Plasma metabolites in male versus female sedentary adult F344 rats

Blood plasma was compared between sedentary male and female Fischer 344 rats of the same age. Both groups came from the control arm of an endurance-training study, in which rats were placed on a stationary treadmill on the training schedule. Metabolites were measured by untargeted reversed-phase LC-MS in positive ion mode.

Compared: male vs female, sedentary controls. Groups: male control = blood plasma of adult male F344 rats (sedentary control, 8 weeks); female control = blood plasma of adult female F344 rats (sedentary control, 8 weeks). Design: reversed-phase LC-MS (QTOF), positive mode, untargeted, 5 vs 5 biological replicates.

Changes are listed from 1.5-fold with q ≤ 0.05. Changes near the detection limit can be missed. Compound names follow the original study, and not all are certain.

Of 138 compounds compared, 9 were higher and 11 lower in “male control” than in “female control”.

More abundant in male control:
* Cortisol	6.7-fold, 5/5 agree
* DG 34:2	4.6-fold, 5/5 agree
* DG 36:3	2.8-fold, 5/5 agree
* Suberic acid	2.4-fold, 5/5 agree
* DG 34:1	2-fold, 5/5 agree
* Carnitine	1.9-fold, 5/5 agree
* CAR 4:0	1.8-fold, 5/5 agree
* CAR 5:0	1.8-fold, 5/5 agree
* CAR 3:0	1.7-fold, 5/5 agree

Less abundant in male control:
* CAR 16:1	2.9-fold, 5/5 agree
* CAR 16:3	2.2-fold, 5/5 agree
* CAR 14:1	2-fold, 5/5 agree
* CAR 12:1	2-fold, 5/5 agree
* CAR 14:0	1.9-fold, 5/5 agree
* CAR 14:2	1.8-fold, 5/5 agree
* CAR 18:2	1.7-fold, 5/5 agree
* PC 34:3	1.7-fold, 5/5 agree
* CAR 20:0	1.7-fold, 5/5 agree
* SM 36:2;O2	1.7-fold, 5/5 agree
* N-Acetylmethionine	1.5-fold, 5/5 agree

Long-chain acylcarnitines (C12 to C20) are lower in males, while free carnitine and short-chain carnitines (C3 to C5) are higher. This suggests sex differences in how fatty acids are oxidised. Diacylglycerols are also higher in males. Rats make mainly corticosterone rather than cortisol, so the feature annotated as cortisol should be interpreted with caution.